## Tecpr2 – Tectonin beta-propeller repeat-containing 2 in Mus musculus

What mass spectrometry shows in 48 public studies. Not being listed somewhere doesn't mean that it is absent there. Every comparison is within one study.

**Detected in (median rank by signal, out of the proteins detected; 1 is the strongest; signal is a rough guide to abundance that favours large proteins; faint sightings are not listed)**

midbrain  rank 2200 of 5100 (1 study)
thalamus  rank 3200 of 8800 (1 study)
Th17 cells  rank 2700 of 6000 (1 study)
cerebral cortex  rank 3000 of 7200 (3 studies, 2400 to 3400)
prefrontal cortex  rank 2800 of 6300 (2 studies, 2200 to 3500)
hippocampus  rank 3100 of 6700 (9 studies, middle half 2400 to 3900)
striatum  rank 3100 of 6500 (2 studies, 2200 to 4000)
kidney  rank 3800 of 9400 (2 studies, 1100 to 6600)
nucleus accumbens  rank 2900 of 5400 (1 study)
brain  rank 3400 of 6700 (13 studies, middle half 3200 to 4500)
liver  rank 4000 of 8700 (2 studies, 1700 to 6300)
lymph node T cells  rank 3800 of 7000 (1 study)
primary neurons  rank 4800 of 9200 (1 study)
hippocampal neurons  rank 4500 of 8000 (1 study)
hypothalamus  rank 4200 of 6600 (2 studies, 4000 to 4300)
ML-1 cells  rank 4400 of 7000 (1 study)
cortical neurons  rank 5000 of 8600 (1 study)
astrocytes  rank 4300 of 6200 (1 study)
CD8+ T cells  rank 5100 of 7800 (2 studies, 5000 to 5200)

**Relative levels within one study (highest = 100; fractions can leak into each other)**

brain 100, liver 45, kidney 40

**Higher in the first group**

splenic CD23+ B cells from mice, purified and stimulated in vitro; TLR9 ligand added vs none, in wild-type B cells stimulated with anti-IgM and anti-CD40: 1.7× (n=4)
primary CD4+ T cells from mice transduced with a Foxk1 vector vs primary CD4+ T cells from mice transduced with an empty vector; FOXK1 overexpression vs empty vector, both activated with CD3/CD28 for 48 h: 2× (n=4)
livers of adult female mice after 24 h fasting; hepatocyte Tsc1 knockout with RagA GTP vs wild type: 1.3× (n=4)
neocortex lysate of CD-1 mice; E15.5 vs E14: 1.6× (n=3)

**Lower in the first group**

mouse embryonic fibroblasts and early iPSC colonies during reprogramming with Yamanaka factors; CYLD-deficient vs wild-type, day 3 of reprogramming: 1.7× (n=3)
liver of mice; CDAHFD vs regular chow: 2.1× (n=6)

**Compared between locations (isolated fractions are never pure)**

Mus musculus; kidney vs brain: 2.6× lower (n=2)
Mus musculus; liver vs brain: 2.2× lower (n=2)

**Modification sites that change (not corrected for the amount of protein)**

S408 phosphorylation (Q3UH45): ULK1/ULK2 double knockout mouse embryonic fibroblasts; HBSS starvation (1 h) vs fed DMEM, in ULK1-re-expressing cells: 1.5× higher (n=5)
S792 phosphorylation (Q3UH45): brain (anterior left hemisphere) of mice; P301S (PS19) tauopathy model vs wild type: 1.8× higher (n=4)